## Equus caballus POR, NADPH--cytochrome P450 reductase

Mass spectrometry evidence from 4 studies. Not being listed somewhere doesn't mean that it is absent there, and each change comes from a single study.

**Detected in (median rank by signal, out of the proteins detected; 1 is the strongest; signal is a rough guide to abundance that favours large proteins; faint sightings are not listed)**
* myofibroblasts	no. 1000 of 3200 (1 study)
* left atrium	no. 1300 of 4500 (1 study)
* left ventricle	no. 1300 of 4500 (1 study)
* right ventricle	no. 1300 of 4600 (1 study)
* right atrium	no. 1400 of 4800 (1 study)
* deep digital flexor tendon	no. 1600 of 3900 (1 study)
* superficial digital flexor tendon	no. 1700 of 4600 (1 study)
* common digital extensor tendon	no. 1600 of 3800 (1 study)
* endometrium	no. 1100 of 2000 (1 study)